Title: ydiF (Putative ATP-binding protein YdiF), Bacillus subtilis [O05519]

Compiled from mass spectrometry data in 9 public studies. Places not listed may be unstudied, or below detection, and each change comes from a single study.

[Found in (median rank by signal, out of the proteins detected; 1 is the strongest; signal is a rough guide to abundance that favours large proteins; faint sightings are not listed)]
- pellicle biofilm — no. 920 of 2500 (1 study)
- spores and germinating cells — no. 860 of 1500 (1 study)
- cultured cells — no. 960 of 1700 (6 studies, 780 to 1100)
- spores — no. 890 of 1300 (1 study)

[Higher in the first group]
- 3% ethanol (60 min) vs untreated [Bacillus subtilis PY79 wild-type cells]: 1.8× (n=3)
- 3% ethanol (60 min) vs untreated, in stressosome deletion strain [Bacillus subtilis PY79 cells with clean deletion of rsbRA-rsbS and all other stressosome components]: 2.1× (n=3)
- 3% ethanol (60 min) vs untreated, in rsbRA/rsbS stop-codon strain [Bacillus subtilis PY79 cells with stop codons in rsbRA and rsbS and deletion of other stressosome components]: 1.7× (n=3)
- ymcA deletion vs wild type, late exponential phase [Bacillus subtilis 168 cells grown in LB]: 2.2× (n=4)
- ymcA deletion vs (p)ppGpp0 parent, late exponential phase [Bacillus subtilis 168 cells grown in LB]: 2.1× (n=4)
- 20 h vs 8 h of biofilm growth [pellicle biofilm of Bacillus subtilis NCIB 3610]: 1.6× (n=3)